== CL 18:1_18:2_18:1_18:2 ==

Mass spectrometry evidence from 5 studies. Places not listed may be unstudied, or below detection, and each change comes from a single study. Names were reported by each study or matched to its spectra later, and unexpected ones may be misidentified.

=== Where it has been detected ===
- A549 cells (Homo sapiens): 1 study
- A549 cells (Homo sapiens with Rickettsia parkeri): 1 study
- adrenal gland (Mus musculus): 1 study
- brain (Mus musculus): 1 study
- brown adipose tissue (Mus musculus): 1 study
- eye (Mus musculus): 1 study
- kidney (Mus musculus): 1 study
- liver (Mus musculus): 1 study
- skeletal muscle (Mus musculus): 1 study
- heart (Mus musculus): 1 study
- adipose tissue (Mus musculus): 1 study
- white adipose tissue (Mus musculus): 1 study